**FTRA1 Ferredoxin-thioredoxin reductase subunit A1, chloroplastic in Arabidopsis thaliana [Q9FHL4]**

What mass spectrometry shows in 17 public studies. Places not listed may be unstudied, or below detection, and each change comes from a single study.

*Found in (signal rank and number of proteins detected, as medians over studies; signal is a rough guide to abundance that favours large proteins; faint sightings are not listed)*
* leaf | rank 1000 of 2900 (4 studies, 620 to 2000)
* shoot | rank 1500 of 6000 (3 studies, 790 to 1900)
* whole plant | rank 1800 of 4900 (3 studies, 1600 to 2900)
* seedling | rank 2200 of 5400 (7 studies, 1100 to 4300)

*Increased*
* Arabidopsis thaliana cell suspension cultures; light-grown vs dark-grown: 1.7-fold (n=4)

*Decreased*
* whole Arabidopsis thaliana plants; var1-1 mutant vs wild type, under cold stress at 12 °C: quantified only in WT cold (n=3)
* Arabidopsis thaliana Col-0 plants; nitrogen starvation vs control with nitrogen: 2.9-fold (n=4)
* Arabidopsis thaliana plants; carbon starvation vs control with carbon, in atg5 knockout: 2.7-fold (n=4)
* Arabidopsis thaliana plants; nitrogen starvation vs control with nitrogen, in atg5 knockout: 2.6-fold (n=4)
* Arabidopsis thaliana plants; carbon starvation vs control with carbon, in atg7 knockout: 2.3-fold (n=4); this study has 3 more such comparisons